Protein abundance in 3-day-old Arabidopsis thaliana rof1 mutant seedlings grown at 22 °C (1 to 274 of 1649)

Whole seedlings of an Arabidopsis mutant lacking ROF1 (FKBP62) were grown for three days at 22 °C. ROF1 is an FK506-binding protein with peptidyl-prolyl isomerase activity that binds HSP90 and supports the heat-stress transcription factor HsfA2 during acquired thermotolerance. These unstressed plants serve as the control for heat treatment of the same mutant.

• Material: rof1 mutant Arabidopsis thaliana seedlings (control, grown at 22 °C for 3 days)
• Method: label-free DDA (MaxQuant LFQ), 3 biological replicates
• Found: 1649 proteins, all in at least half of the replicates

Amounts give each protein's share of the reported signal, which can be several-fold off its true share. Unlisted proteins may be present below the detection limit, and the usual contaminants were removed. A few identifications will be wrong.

symbol,protein name,abundance (%),detected in
CRC,12S seed storage protein CRC,5.3,3/3
rbcL,Ribulose bisphosphate carboxylase large chain,4.7,3/3
RBCS-3B/RBCS-2B,"Ribulose bisphosphate carboxylase small subunit 3B, chloroplastic",3.3,3/3
CRA1,12S seed storage protein CRA1,2.9,3/3
A2/A4/A3/…,Elongation factor 1-alpha 2,2.3,3/3
MS1,5-methyltetrahydropteroyltriglutamate--homocysteine methyltransferase 1,0.99,3/3
CPN60B1,"Chaperonin 60 subunit beta 1, chloroplastic",0.99,3/3
GAPC1,"Glyceraldehyde-3-phosphate dehydrogenase GAPC1, cytosolic",0.94,3/3
CPN60A1,"Chaperonin 60 subunit alpha 1, chloroplastic",0.93,3/3
atpB,"ATP synthase subunit beta, chloroplastic",0.81,3/3
RBCS-1A,"Ribulose bisphosphate carboxylase small subunit 1A, chloroplastic",0.8,3/3
BGLU23,Beta-glucosidase 23,0.77,3/3
CPN20,"20 kDa chaperonin, chloroplastic",0.77,3/3
LHCB1.2/LHCB1.1/LHCB1.3,"Chlorophyll a-b binding protein 3, chloroplastic",0.73,3/3
CRB,12S seed storage protein CRB,0.71,3/3
RCA,"Ribulose bisphosphate carboxylase/oxygenase activase, chloroplastic",0.68,3/3
PSBQ1,"Oxygen-evolving enhancer protein 3-1, chloroplastic",0.61,3/3
TKL-1,"Transketolase-1, chloroplastic",0.6,3/3
FBA2,"Fructose-bisphosphate aldolase 2, chloroplastic",0.59,3/3
HSP70-6,"Heat shock 70 kDa protein 6, chloroplastic",0.58,3/3
CAT2,Catalase-2,0.58,3/3
LOS1,Elongation factor 2,0.57,3/3
HSP70-1,Heat shock 70 kDa protein 1,0.52,3/3
LHCB5,"Chlorophyll a-b binding protein CP26, chloroplastic",0.48,3/3
PGK1,"Phosphoglycerate kinase 1, chloroplastic",0.48,3/3
JAL34,Jacalin-related lectin 34,0.48,3/3
GAPB,"Glyceraldehyde-3-phosphate dehydrogenase GAPB, chloroplastic",0.48,3/3
GLL23,Inactive GDSL esterase/lipase-like protein 23,0.48,3/3
MDH1,"Malate dehydrogenase 1, cytoplasmic",0.47,3/3
RPL12C/RPL12A,Large ribosomal subunit protein bL12cx,0.46,3/3
TUFA,"Elongation factor Tu, chloroplastic",0.46,3/3
PSBO2,"Oxygen-evolving enhancer protein 1-2, chloroplastic",0.45,3/3
SAHH1,Adenosylhomocysteinase 1,0.44,3/3
PBP1,PYK10-binding protein 1,0.44,3/3
ICL,Isocitrate lyase,0.42,3/3
CLPC1,"Chaperone protein ClpC1, chloroplastic",0.39,3/3
BCA1,"Beta carbonic anhydrase 1, chloroplastic",0.38,3/3
At5g08690/At5g08670/At5g08680,"ATP synthase subunit beta-2, mitochondrial",0.35,3/3
AAC1,"ADP,ATP carrier protein 1, mitochondrial",0.35,3/3
FBA6,"Fructose-bisphosphate aldolase 6, cytosolic",0.35,3/3
ACT7,Actin-7,0.34,3/3
HSP90-5,"Heat shock protein 90-5, chloroplastic",0.34,3/3
RPS8A,Small ribosomal subunit protein eS8z,0.34,3/3
AT2S4,2S seed storage protein 4,0.34,3/3
NSP1,Thiohydroximate-O-sulfate sulfur/sulfate-lyase (nitrile-forming) NSP1,0.33,3/3
AT2S3,2S seed storage protein 3,0.32,3/3
ACO3,"Aconitate hydratase 3, mitochondrial",0.31,3/3
psbC,Photosystem II CP43 reaction center protein,0.3,3/3
CTIMC,"Triosephosphate isomerase, cytosolic",0.3,3/3
RPS14B,Small ribosomal subunit protein uS11y,0.29,3/3
ARP1,Large ribosomal subunit protein uL3z,0.28,3/3
ENO2,Bifunctional enolase 2/transcriptional activator,0.28,3/3
HSP90-3,Heat shock protein 90-3,0.28,3/3
RPS4A/RPS4B,Small ribosomal subunit protein eS4z,0.28,3/3
PSBS,"Photosystem II 22 kDa protein, chloroplastic",0.27,3/3
PSBP1,"Oxygen-evolving enhancer protein 2-1, chloroplastic",0.26,3/3
At1g07660,Histone H4,0.26,3/3
MLS,Malate synthase,0.26,3/3
RPL18C,Large ribosomal subunit protein eL18x,0.26,3/3
VHA-A,V-type proton ATPase catalytic subunit A,0.25,3/3
GSA2,"Glutamate-1-semialdehyde 2,1-aminomutase 2, chloroplastic",0.25,3/3
petA,Cytochrome f,0.25,3/3
PETs,"Polyprotein of EF-Ts, chloroplastic",0.25,3/3
PED1,"3-ketoacyl-CoA thiolase 2, peroxisomal",0.24,3/3
RPL4A,Large ribosomal subunit protein uL4z,0.24,3/3
RPL23AB/RPL23AA,Large ribosomal subunit protein uL23y,0.24,3/3
GAPA1,"Glyceraldehyde-3-phosphate dehydrogenase GAPA1, chloroplastic",0.24,3/3
TUBA4/TUBA2,Tubulin alpha-4 chain,0.24,3/3
GLN2,"Glutamine synthetase, chloroplastic/mitochondrial",0.23,3/3
ATPA,"ATP synthase subunit alpha, mitochondrial",0.23,3/3
GLU1,"Ferredoxin-dependent glutamate synthase 1, chloroplastic/mitochondrial",0.23,3/3
RBG8,Glycine-rich RNA-binding protein 8,0.23,3/3
CPN60,"Chaperonin CPN60, mitochondrial",0.23,3/3
CAT3,Catalase-3,0.23,3/3
BIP2,Heat shock 70 kDa protein BIP2,0.23,3/3
RPS3A,Small ribosomal subunit protein uS3z,0.22,3/3
GRF1,14-3-3-like protein GF14 chi,0.22,3/3
RPL28A,Large ribosomal subunit protein eL28z,0.22,3/3
RPL6B/RPL6C,Large ribosomal subunit protein eL6y,0.22,3/3
RPS9B,Small ribosomal subunit protein uS4z,0.22,3/3
RPS27AC/RPS27AB/RPS27AA,Ubiquitin-ribosomal protein eS31x fusion protein,0.21,3/3
RPS6B,Small ribosomal subunit protein eS6y,0.21,3/3
TUBB3/TUBB2,Tubulin beta-3 chain,0.2,3/3
HSP90-1,Heat shock protein 90-1,0.2,3/3
GLO2,Glycolate oxidase 2,0.2,3/3
At1g57720,Probable elongation factor 1-gamma 2,0.2,3/3
Lhcb6,"Chlorophyll a-b binding protein, chloroplastic",0.2,3/3
At2g10940,At2g10940/F15K19.1,0.2,3/3
RPL12B,Large ribosomal subunit protein uL11y,0.2,3/3
FBA8,"Fructose-bisphosphate aldolase 8, cytosolic",0.2,3/3
RPL7C,Large ribosomal subunit protein uL30x,0.2,3/3
BXL1,Beta-D-xylosidase 1,0.2,3/3
CYP20-3,"Peptidyl-prolyl cis-trans isomerase CYP20-3, chloroplastic",0.19,3/3
TIF4A-2,Eukaryotic initiation factor 4A-2,0.19,3/3
At5g22880/At3g46030/At1g07790/…,Histone H2B.10,0.19,3/3
RPS20A,Small ribosomal subunit protein uS10z/uS10x,0.19,3/3
RPS18A,Small ribosomal subunit protein uS13z/uS13y/uS13x,0.19,3/3
At1g53240,"Malate dehydrogenase 1, mitochondrial",0.19,3/3
psbD,Photosystem II D2 protein,0.18,3/3
RPL11B/RPL11A,Large ribosomal subunit protein uL5y/uL5x/uL5w,0.18,3/3
RPSaA,Small ribosomal subunit protein uS2z,0.18,3/3
MFP2,Peroxisomal fatty acid beta-oxidation multifunctional protein MFP2,0.18,3/3
PRXQ,"Peroxiredoxin Q, chloroplastic",0.18,3/3
RPS25E/RPS25A,Small ribosomal subunit protein eS25w,0.18,3/3
AVP1,Pyrophosphate-energized vacuolar membrane proton pump 1,0.18,3/3
RPS26B,Small ribosomal subunit protein eS26z,0.17,3/3
psbB,Photosystem II CP47 reaction center protein,0.17,3/3
CP29B,"RNA-binding protein CP29B, chloroplastic",0.17,3/3
APX1,"L-ascorbate peroxidase 1, cytosolic",0.17,3/3
GSTF8,"Glutathione S-transferase F8, chloroplastic",0.17,3/3
RPP0B,Large ribosomal subunit protein uL10y,0.17,3/3
HEMC,"Porphobilinogen deaminase, chloroplastic",0.17,3/3
CHLI1,"Magnesium-chelatase subunit ChlI-1, chloroplastic",0.17,3/3
RPS16C,Small ribosomal subunit protein uS9x,0.17,3/3
LHCB2.1/LHCB2.2/LHCB2.4,"Chlorophyll a-b binding protein 2.1, chloroplastic",0.17,3/3
At3g58610,"Ketol-acid reductoisomerase, chloroplastic",0.16,3/3
At4g23680,AT4g23680/F9D16_150,0.16,3/3
At1g30230,Elongation factor 1-delta 1,0.16,3/3
LHCB4.1,"Chlorophyll a-b binding protein CP29.1, chloroplastic",0.16,3/3
PGK3,"Phosphoglycerate kinase 3, cytosolic",0.16,3/3
RPS19C,Small ribosomal subunit protein eS19x,0.16,3/3
RPL13B,Large ribosomal subunit protein eL13z,0.15,3/3
CRD,12S seed storage protein CRD,0.15,3/3
RPL5,Large ribosomal subunit protein uL5c,0.15,3/3
PORB,"Protochlorophyllide reductase B, chloroplastic",0.15,3/3
RPL3A,Large ribosomal subunit protein uL3c,0.15,3/3
RPS2C,Small ribosomal subunit protein uS5x,0.15,3/3
NDK1,Nucleoside diphosphate kinase 1,0.15,3/3
ASP1,"Aspartate aminotransferase, mitochondrial",0.15,3/3
RPL26A,Large ribosomal subunit protein uL24z,0.15,3/3
RPL15,Large ribosomal subunit protein uL15c,0.15,3/3
CICDH,Cytosolic isocitrate dehydrogenase [NADP],0.15,3/3
VHA-B1/VHA-B3,V-type proton ATPase subunit B1,0.14,3/3
RPL22B,Large ribosomal subunit protein eL22z,0.14,3/3
CPEFG,"Elongation factor G, chloroplastic",0.14,3/3
RPS13B,Small ribosomal subunit protein uS15y,0.14,3/3
psbE,Cytochrome b559 subunit alpha,0.14,3/3
BAS1,"2-Cys peroxiredoxin BAS1, chloroplastic",0.14,3/3
PDIL1-1,Protein disulfide isomerase-like 1-1,0.14,3/3
LHCB4.2,"Chlorophyll a-b binding protein CP29.2, chloroplastic",0.14,3/3
At4g36700,Vicilin-like seed storage protein At4g36700,0.14,3/3
CHC2,Clathrin heavy chain 2,0.14,3/3
CYP18-3,Peptidyl-prolyl cis-trans isomerase CYP18-3,0.14,3/3
GRF10,14-3-3-like protein GF14 epsilon,0.14,3/3
MDAR5,"Monodehydroascorbate reductase, chloroplastic/mitochondrial",0.14,3/3
At5g19510,Elongation factor 1-beta 2,0.14,3/3
RPL9B,Large ribosomal subunit protein uL6z/uL6y,0.14,3/3
psaD1/PSAD2,"Photosystem I reaction center subunit II-1, chloroplastic",0.14,3/3
PSAF,"Photosystem I reaction center subunit III, chloroplastic",0.13,3/3
AHA2,"ATPase 2, plasma membrane-type",0.13,3/3
PAP85,Vicilin-like seed storage protein At3g22640,0.13,3/3
At4g23670,AT4G23670 protein,0.13,3/3
RPL6,Large ribosomal subunit protein uL6c,0.13,3/3
PSAE1,"Photosystem I reaction center subunit IV A, chloroplastic",0.13,3/3
RPL8A,Large ribosomal subunit protein uL2z,0.13,3/3
At3g55800,"Sedoheptulose-1,7-bisphosphatase, chloroplastic",0.13,3/3
GDCST,"Aminomethyltransferase, mitochondrial",0.13,3/3
LTP2,Non-specific lipid-transfer protein 2,0.13,3/3
PCAP1,Plasma membrane-associated cation-binding protein 1,0.13,3/3
PRXIIE,"Peroxiredoxin-2E, chloroplastic",0.13,3/3
GRF3,14-3-3-like protein GF14 psi,0.12,3/3
At2g37660,"Uncharacterized protein At2g37660, chloroplastic",0.12,3/3
METK4,S-adenosylmethionine synthase 4,0.12,3/3
HSP90-7,Endoplasmin homolog,0.12,3/3
NAI2,TSA1-like protein,0.12,3/3
UGP1,UTP--glucose-1-phosphate uridylyltransferase 1,0.12,3/3
PER69,Peroxidase 69,0.12,3/3
CDC48A,Cell division control protein 48 homolog A,0.12,3/3
SHM4,Serine hydroxymethyltransferase 4,0.12,3/3
PSBQ2,"Oxygen-evolving enhancer protein 3-2, chloroplastic",0.12,3/3
TPP2,Tripeptidyl-peptidase 2,0.12,3/3
SHM1,"Serine hydroxymethyltransferase 1, mitochondrial",0.12,3/3
RPS15AA,Small ribosomal subunit protein uS8z/uS8w,0.12,3/3
GGAT1,Glutamate--glyoxylate aminotransferase 1,0.12,3/3
RGP2,UDP-arabinopyranose mutase 2,0.12,3/3
MPT3,"Mitochondrial phosphate carrier protein 3, mitochondrial",0.12,3/3
TCTP1,Translationally-controlled tumor protein 1,0.12,3/3
RPL19A,Large ribosomal subunit protein eL19x,0.11,3/3
RAN1/RAN3/RAN2,GTP-binding nuclear protein Ran-1,0.11,3/3
PLAT2,PLAT domain-containing protein 2,0.11,3/3
CP29A,"29 kDa ribonucleoprotein, chloroplastic",0.11,3/3
GDH2,Glutamate dehydrogenase 2,0.11,3/3
PREP1,"Presequence protease 1, chloroplastic/mitochondrial",0.11,3/3
TRG1,alpha-D-xyloside xylohydrolase,0.11,3/3
TIM,"Triosephosphate isomerase, chloroplastic",0.11,3/3
psaB,Photosystem I P700 chlorophyll a apoprotein A2,0.11,3/3
MRH10.13,"HAD superfamily, subfamily IIIB acid phosphatase",0.11,3/3
LHCA3,"Photosystem I chlorophyll a/b-binding protein 3-1, chloroplastic",0.11,3/3
PIP2-1,Aquaporin PIP2-1,0.11,3/3
At5g02240,Uncharacterized protein At5g02240,0.11,3/3
TSN2,Ribonuclease TUDOR 2,0.11,3/3
CYP18-4,Peptidyl-prolyl cis-trans isomerase CYP18-4,0.11,3/3
CHLP,"Geranylgeranyl diphosphate reductase, chloroplastic",0.11,3/3
CPN10,"10 kDa chaperonin, mitochondrial",0.1,3/3
TRX3,Thioredoxin H3,0.1,3/3
HSP70-10,"Heat shock 70 kDa protein 10, mitochondrial",0.1,3/3
At5g26280,AT5g26280/T19G15_130,0.1,3/3
MOD1,"Enoyl-[acyl-carrier-protein] reductase [NADH], chloroplastic",0.1,3/3
MDAR1,"Monodehydroascorbate reductase 1, peroxisomal",0.1,3/3
atpF,"ATP synthase subunit b, chloroplastic",0.1,3/3
FBA1,"Fructose-bisphosphate aldolase 1, chloroplastic",0.1,3/3
AAE3,Oxalate--CoA ligase,0.1,3/3
ATPC1,"ATP synthase gamma chain 1, chloroplastic",0.1,3/3
RPL5A,Large ribosomal subunit protein uL18z,0.1,3/3
RPL14B,Large ribosomal subunit protein eL14y,0.1,3/3
RPP2B,Large ribosomal subunit protein P2y,0.1,3/3
RPL7AB,Large ribosomal subunit protein eL8y,0.1,3/3
TIC110,"Protein TIC110, chloroplastic",0.1,3/3
RPS5A,Small ribosomal subunit protein uS7z,0.099,3/3
psbA,Photosystem II protein D1,0.099,3/3
ADK1,Adenosine kinase 1,0.099,3/3
RPL23A,Large ribosomal subunit protein uL14x/uL14z/uL14y,0.097,3/3
RPL4,Large ribosomal subunit protein uL4c,0.097,3/3
LHCA4,"Chlorophyll a-b binding protein 4, chloroplastic",0.097,3/3
RGGC,RGG repeats nuclear RNA binding protein C,0.096,3/3
RPS3AB,Small ribosomal subunit protein eS1y,0.095,3/3
TIG,"Trigger factor-like protein TIG, Chloroplastic",0.095,3/3
CP31A,"31 kDa ribonucleoprotein, chloroplastic",0.094,3/3
PDX11,Pyridoxal 5'-phosphate synthase subunit PDX1.1,0.094,3/3
ASP2,"Aspartate aminotransferase, cytoplasmic isozyme 1",0.093,3/3
CSP41B,"Chloroplast stem-loop binding protein of 41 kDa b, chloroplastic",0.093,3/3
ASP5,"Aspartate aminotransferase, chloroplastic",0.093,3/3
PSAN,"Photosystem I reaction center subunit N, chloroplastic",0.091,3/3
DAP,"LL-diaminopimelate aminotransferase, chloroplastic",0.091,3/3
PSBO1,"Oxygen-evolving enhancer protein 1-1, chloroplastic",0.091,3/3
RPL18AB,Large ribosomal subunit protein eL20y,0.091,3/3
rps7-A,Small ribosomal subunit protein uS7cz/uS7cy,0.091,3/3
T12E18_90,AT3g54400/T12E18_90,0.09,3/3
CAM5/CAM6/CAM7/…,Calmodulin-5,0.089,3/3
At3g47520,"Malate dehydrogenase, chloroplastic",0.088,3/3
VDAC1,Mitochondrial outer membrane protein porin 1,0.087,3/3
RPL32A,Large ribosomal subunit protein eL32z,0.087,3/3
RPL4D,Large ribosomal subunit protein uL4y,0.086,3/3
ATPD,"ATP synthase subunit delta, chloroplastic",0.086,3/3
ACT2,Actin-2,0.086,3/3
RPS1,Small ribosomal subunit protein bS1c,0.085,3/3
RPL37AC/RPL37AB,Large ribosomal subunit protein eL43y,0.085,3/3
FTSH5,"ATP-dependent zinc metalloprotease FTSH 5, chloroplastic",0.085,3/3
At1g09310,T31J12.3 protein,0.085,3/3
petC,"Cytochrome b6-f complex iron-sulfur subunit, chloroplastic",0.084,3/3
RPL9,Large ribosomal subunit protein bL9c,0.084,3/3
rps3,Small ribosomal subunit protein uS3c,0.084,3/3
APA1,Aspartic proteinase A1,0.084,3/3
PCK1,Phosphoenolpyruvate carboxykinase (ATP) 1,0.083,3/3
GER3,Germin-like protein subfamily 3 member 3,0.083,3/3
HSD1,11-beta-hydroxysteroid dehydrogenase 1B,0.083,3/3
RPL15A/RPL15B,Large ribosomal subunit protein eL15z,0.083,2/3
PSBR,"Photosystem II 10 kDa polypeptide, chloroplastic",0.083,3/3
GSTU19,Glutathione S-transferase U19,0.083,3/3
RRF,"Ribosome-recycling factor, chloroplastic",0.082,3/3
OBAP2A,Oil body-associated protein 2A,0.081,3/3
ADH2,Alcohol dehydrogenase class-3,0.081,3/3
RH3,"DEAD-box ATP-dependent RNA helicase 3, chloroplastic",0.081,3/3
PSAL,"Photosystem I reaction center subunit XI, chloroplastic",0.081,3/3
PER12,Peroxidase 12,0.08,3/3
PME18,Pectinesterase/pectinesterase inhibitor 18,0.08,3/3
T22H22.25,Glycoprotein membrane GPI-anchored,0.079,3/3
RD21A,Cysteine proteinase RD21A,0.079,3/3
At5g28840,"GDP-mannose 3,5-epimerase",0.079,3/3
ACBP6,Acyl-CoA-binding domain-containing protein 6,0.078,3/3
RPS20,Small ribosomal subunit protein bS20c,0.077,3/3
RPS12C,Small ribosomal subunit protein eS12y,0.077,3/3
PSRP2,Small ribosomal subunit protein cS22,0.077,3/3
HSP70-15,Heat shock 70 kDa protein 15,0.077,3/3
RPL10A/RPL10B,Large ribosomal subunit protein uL16z,0.077,3/3
AAC2,"ADP,ATP carrier protein 2, mitochondrial",0.077,3/3
PIP2-7,Aquaporin PIP2-7,0.077,3/3
RPL27C,Large ribosomal subunit protein eL27x,0.076,3/3
CYP19-1,Peptidyl-prolyl cis-trans isomerase CYP19-1,0.076,3/3
RPL7B,Large ribosomal subunit protein uL30y,0.076,3/3
MTHFR1,Methylenetetrahydrofolate reductase (NADH) 1,0.075,3/3
TIL,Temperature-induced lipocalin-1,0.075,3/3
CPX1,"Coproporphyrinogen-III oxidase 1, chloroplastic",0.075,3/3
OBAP1A,Oil body-associated protein 1A,0.075,3/3

Rubisco subunits, cruciferin seed storage proteins, chloroplast chaperonins and glycolytic enzymes make up the top of the list, as in a young seedling that is still using its seed reserves while it turns green.